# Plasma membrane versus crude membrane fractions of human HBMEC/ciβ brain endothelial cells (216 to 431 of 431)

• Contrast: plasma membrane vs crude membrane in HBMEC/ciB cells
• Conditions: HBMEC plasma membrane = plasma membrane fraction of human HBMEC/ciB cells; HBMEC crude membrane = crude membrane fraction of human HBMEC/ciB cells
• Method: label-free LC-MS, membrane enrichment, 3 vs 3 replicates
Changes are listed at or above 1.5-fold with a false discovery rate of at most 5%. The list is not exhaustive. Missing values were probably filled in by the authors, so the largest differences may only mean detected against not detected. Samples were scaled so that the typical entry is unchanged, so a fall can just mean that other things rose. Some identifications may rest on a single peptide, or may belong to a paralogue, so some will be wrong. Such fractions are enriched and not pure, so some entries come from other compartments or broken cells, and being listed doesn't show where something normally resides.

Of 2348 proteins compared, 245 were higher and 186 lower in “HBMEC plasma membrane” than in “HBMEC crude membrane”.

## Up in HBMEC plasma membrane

| gene | fold |
| --- | --- |
| SLC2A1 | 1.8× |
| GNAI2 | 1.8× |
| LRRC8C | 1.8× |
| ABLIM3 | 1.8× |
| NPTN | 1.8× |
| RRAS | 1.8× |
| MPZL2 | 1.8× |
| CD81 | 1.8× |
| ENG | 1.8× |
| STX4 | 1.8× |
| UBTD1 | 1.8× |
| SYPL1 | 1.8× |
| TJP1 | 1.7× |
| PRNP | 1.7× |
| CD47 | 1.7× |
| RAP2B | 1.7× |
| MMP14 | 1.7× |
| GNB4 | 1.7× |
| STOM | 1.7× |
| ITGA5 | 1.7× |
| MICB | 1.7× |
| GNG10 | 1.7× |
| AP2M1 | 1.7× |
| COTL1 | 1.7× |
| ADAM17 | 1.7× |
| SLC39A14 | 1.7× |
| CSRP1 | 1.7× |
| MYO6 | 1.7× |
| LYN | 1.7× |
| ACTN4 | 1.7× |
| ITGB3 | 1.7× |
| RFTN1 | 1.7× |
| ATP11C | 1.7× |
| CMTM6 | 1.7× |
| GNB2 | 1.7× |
| TMBIM1 | 1.7× |
| AXL | 1.7× |
| PTGFRN | 1.7× |
| S1PR1 | 1.7× |
| RAC1 | 1.7× |
| RALB | 1.7× |
| CD276 | 1.7× |
| PPP3R1 | 1.7× |
| FLOT1 | 1.7× |
| ORAI1 | 1.7× |
| CPNE3 | 1.7× |
| NRAS | 1.7× |
| PLD1 | 1.7× |
| MPP1 | 1.7× |
| CYRIB | 1.7× |
| APH1A | 1.7× |
| ARVCF | 1.7× |
| ICAM2 | 1.7× |
| ITGAV | 1.7× |
| PLSCR4 | 1.7× |
| CD44 | 1.7× |
| NOS3 | 1.7× |
| CD55 | 1.7× |
| DBN1 | 1.7× |
| ADAM9 | 1.7× |
| MYOF | 1.7× |
| FLOT2 | 1.7× |
| LGALS3 | 1.7× |
| SLC1A5 | 1.7× |
| SLC2A3 | 1.7× |
| LRRC57 | 1.6× |
| DNAJC5 | 1.6× |
| HYAL2 | 1.6× |
| CPNE2 | 1.6× |
| LGALS8 | 1.6× |
| AP2A2 | 1.6× |
| ANXA2 | 1.6× |
| CALM3 | 1.6× |
| SLC30A1 | 1.6× |
| SCAMP1 | 1.6× |
| CLDN11 | 1.6× |
| PTPRF | 1.6× |
| ITGA6 | 1.6× |
| ACTG1 | 1.6× |
| SNX9 | 1.6× |
| LGALS9 | 1.6× |
| PTTG1IP | 1.6× |
| B2M | 1.6× |
| PICALM | 1.6× |
| ITGB1 | 1.6× |
| LIMA1 | 1.6× |
| CDH5 | 1.6× |
| CAVIN1 | 1.6× |
| YES1 | 1.6× |
| BST1 | 1.6× |
| STARD3NL | 1.6× |
| ITGA3 | 1.6× |
| ANPEP | 1.6× |
| ARPC5L | 1.6× |
| PLXND1 | 1.6× |
| IL6ST | 1.6× |
| NIBAN1 | 1.6× |
| SH3PXD2B | 1.6× |
| EXOC2 | 1.6× |
| MCAM | 1.6× |
| RELL1 | 1.6× |
| ATP6V0A1 | 1.6× |
| EPHB4 | 1.6× |
| CRIP2 | 1.6× |
| FERMT2 | 1.6× |
| RRAS2 | 1.6× |
| CHMP4B | 1.6× |
| ADAM15 | 1.6× |
| RHOG | 1.6× |
| PFKL | 1.6× |
| DAB2 | 1.6× |
| ROCK2 | 1.5× |
| PDCD6 | 1.5× |
| SCAMP4 | 1.5× |
| SLC12A2 | 1.5× |
| WBP2 | 1.5× |
| STX3 | 1.5× |
| MYLK | 1.5× |
| DDAH2 | 1.5× |
| ANXA4 | 1.5× |
| MACF1 | 1.5× |
| EHD4 | 1.5× |
| GSN | 1.5× |
| CYBRD1 | 1.5× |
| FLNA | 1.5× |
| ATP2B1 | 1.5× |
| IQGAP1 | 1.5× |
| TCIRG1 | 1.5× |
| ATP6V0C | 1.5× |
| TSPAN14 | 1.5× |
| RAP1B | 1.5× |
| NSF | 1.5× |
| STUB1 | 1.5× |
| PLSCR3 | 1.5× |
| HLA-H | 1.5× |
| STXBP1 | 1.5× |
| CDH2 | 1.5× |

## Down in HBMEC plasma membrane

| gene name | fold |
| --- | --- |
| GORASP2 | 1.6× |
| PIGK | 1.6× |
| EMC1 | 1.6× |
| RPL13A | 1.6× |
| DAD1 | 1.6× |
| MCFD2 | 1.6× |
| RRBP1 | 1.6× |
| APOL2 | 1.6× |
| EIF2AK2 | 1.6× |
| TOR1AIP2 | 1.6× |
| CLGN | 1.6× |
| PLBD2 | 1.6× |
| STT3A | 1.6× |
| KHSRP | 1.6× |
| SEC22B | 1.6× |
| PTPN1 | 1.6× |
| HNRNPM | 1.6× |
| PNPLA6 | 1.6× |
| HMOX1 | 1.6× |
| CTSZ | 1.6× |
| SPCS1 | 1.6× |
| PDIA6 | 1.6× |
| MFSD10 | 1.6× |
| YIPF5 | 1.6× |
| GOLT1B | 1.6× |
| GYG1 | 1.6× |
| STT3B | 1.6× |
| LMAN1 | 1.6× |
| ILF3 | 1.6× |
| TECR | 1.6× |
| TMCO1 | 1.6× |
| HSPA5 | 1.6× |
| RMDN3 | 1.6× |
| PDIA3 | 1.6× |
| PRKCSH | 1.6× |
| RCN3 | 1.6× |
| MPDU1 | 1.6× |
| GPAA1 | 1.6× |
| ABCD3 | 1.6× |
| SRPRB | 1.6× |
| EMC3 | 1.6× |
| SRPRA | 1.6× |
| HNRNPH1 | 1.6× |
| FKBP10 | 1.6× |
| RCN1 | 1.6× |
| TMX3 | 1.6× |
| ERP44 | 1.6× |
| TXNDC5 | 1.6× |
| CHID1 | 1.6× |
| SEC61A1 | 1.6× |
| TARDBP | 1.6× |
| CNBP | 1.5× |
| PRKDC | 1.5× |
| SPTLC2 | 1.5× |
| P4HA1 | 1.5× |
| SEC11A | 1.5× |
| NSDHL | 1.5× |
| HM13 | 1.5× |
| CANX | 1.5× |
| VAPA | 1.5× |
| P4HB | 1.5× |
| PABPC1 | 1.5× |
| GANAB | 1.5× |
| PRDX4 | 1.5× |
| HYOU1 | 1.5× |
| SCP2 | 1.5× |
| DTX3L | 1.5× |
| BNIP1 | 1.5× |
| RPLP1 | 1.5× |
| ERP29 | 1.5× |
| ZMPSTE24 | 1.5× |
| TMEM109 | 1.5× |
| ALG1 | 1.5× |
| PDIA4 | 1.5× |
| UGGT1 | 1.5× |
| HSP90B1 | 1.5× |
| ERAP1 | 1.5× |
| CERS2 | 1.5× |
| DHCR7 | 1.5× |